**Pseudomonas aeruginosa PA5221, Probable FAD-dependent monooxygenase**

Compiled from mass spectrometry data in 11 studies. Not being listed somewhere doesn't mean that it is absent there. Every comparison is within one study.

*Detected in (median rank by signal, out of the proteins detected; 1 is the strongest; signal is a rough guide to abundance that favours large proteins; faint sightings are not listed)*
cultured cells (Pseudomonas aeruginosa with Pseudomonas phage WCHPA-P1); #920 of 3400 (1 study)
cultured cells; #1300 of 2800 (9 studies, middle half 850 to 1500)
cultured cells (Pseudomonas aeruginosa with Pseudomonas phage phiKZ); #1400 of 3000 (2 studies, 1200 to 1600)
intracellular in epithelial cells (Pseudomonas aeruginosa with Homo sapiens); #2800 of 4200 (1 study)

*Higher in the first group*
Pseudomonas aeruginosa clinical isolate LESB58 grown in cation-adjusted Mueller-Hinton broth; carbenicillin (4 h) vs untreated 4 h control: 2.7x (n=4)